== GBP1, GB1/RHD3-type G domain-containing protein, Sus scrofa ==

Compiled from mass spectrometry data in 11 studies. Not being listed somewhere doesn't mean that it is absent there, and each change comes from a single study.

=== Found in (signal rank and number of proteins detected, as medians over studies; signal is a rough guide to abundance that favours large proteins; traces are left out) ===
* peripheral blood mononuclear cells	rank 93 of 2800 (1 study)
* proximal colon	rank 120 of 3500 (1 study)
* jejunum	rank 170 of 3500 (1 study)
* distal colon	rank 220 of 3200 (1 study)
* duodenum	rank 290 of 3500 (1 study)
* cecum	rank 310 of 3500 (1 study)
* lung lower lobe	rank 390 of 3200 (1 study)
* lung	rank 560 of 6100 (1 study)
* lung upper lobe	rank 390 of 2900 (1 study)
* stomach fundus	rank 400 of 2400 (1 study)
* stomach pylorus	rank 570 of 3000 (1 study)
* ileum	rank 600 of 3300 (1 study)
* right atrium	rank 840 of 5200 (1 study)
* right ventricle	rank 840 of 5000 (1 study)
* left atrium	rank 860 of 5200 (1 study)
* left ventricle	rank 870 of 5000 (1 study)
* skeletal muscle	rank 1200 of 3000 (1 study)
* fermented sausage (Sus scrofa with Lactococcus lactis)	rank 1300 of 1900 (1 study)
* anterior pituitary cells	rank 2700 of 6400 (1 study)
* cerebral cortex	rank 2900 of 4600 (1 study)

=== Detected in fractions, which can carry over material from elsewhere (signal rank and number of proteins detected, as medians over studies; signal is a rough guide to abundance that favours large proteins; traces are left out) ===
* artery, decellularized extracellular matrix	rank 580 of 2400 (1 study)

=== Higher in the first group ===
* longissimus dorsi muscle of large-body Lijiang pigs | 6 months vs 0 months old, large-body Lijiang pigs | 6.1x (n=3)
* longissimus dorsi muscle of small-body Lijiang pigs | 6 months vs 0 months old, small-body Lijiang pigs | 15x (n=3)